**HSP17.4B 17.4 kDa class III heat shock protein in Arabidopsis thaliana**

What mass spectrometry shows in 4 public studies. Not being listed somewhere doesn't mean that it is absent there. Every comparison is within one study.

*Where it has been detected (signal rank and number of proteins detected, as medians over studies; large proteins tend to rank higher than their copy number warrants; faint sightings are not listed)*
  seed [no. 970 of 7800 (1 study)]

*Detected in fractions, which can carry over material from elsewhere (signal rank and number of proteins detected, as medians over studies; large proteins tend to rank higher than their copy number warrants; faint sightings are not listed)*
  seed, monosomes [no. 870 of 6300 (1 study)]
  seed, polysomes [no. 1100 of 5300 (1 study)]

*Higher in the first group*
  rosette leaves of Arabidopsis thaliana accession Landsberg erecta plants grown under long days, non-aqueous fractionation gradients summed; high light plus heat vs normal conditions, both sampled at 18:00: quantified only in Ler 18:00 high light (n=3)
  seeds of Arabidopsis thaliana accession Cvi-0; imbibed (48 h) vs after-ripened seeds, monosomal fraction: 6.4× (n=3)
  seeds of Arabidopsis thaliana accession Cvi-0 vs seeds of Arabidopsis thaliana accession Col-0; Cvi-0 vs Col-0, imbibed seeds, monosomal fraction: 3.6× (n=3)
  seeds of Arabidopsis thaliana accession Cvi-0 vs seeds of Arabidopsis thaliana accession Col-0; Cvi-0 vs Col-0, imbibed seeds, polysomal fraction: 18× (n=3)
  wild-type Arabidopsis thaliana seedlings; heat acclimation (37 °C, 4.5 h) vs control 22 °C, wild type: 24× (n=3)
  rof1 rof2 double mutant Arabidopsis thaliana seedlings; heat acclimation (37 °C, 4.5 h) vs control 22 °C, rof1 rof2 double mutant: quantified only in double heat (n=3)

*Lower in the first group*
  seeds of Arabidopsis thaliana accession Cvi-0 vs seeds of Arabidopsis thaliana accession Col-0; Cvi-0 vs Col-0, freshly harvested seeds, monosomal fraction: 6.2× (n=3)